Plasmodium falciparum PF3D7_1445700 – Uncharacterized protein [Q8IL16]

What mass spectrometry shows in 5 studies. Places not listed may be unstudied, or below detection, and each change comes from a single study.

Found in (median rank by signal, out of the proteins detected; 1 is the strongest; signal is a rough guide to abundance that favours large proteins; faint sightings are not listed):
• gametocytes — rank 400 of 4300 (1 study)
• asexual blood stage (Plasmodium falciparum with Homo sapiens) — rank 650 of 5900 (1 study)
• cultured cells (Plasmodium falciparum with Homo sapiens) — rank 450 of 2500 (1 study)
• cultured cells — rank 560 of 3800 (2 studies, 490 to 640)
• stage V gametocytes — rank 1500 of 2300 (1 study)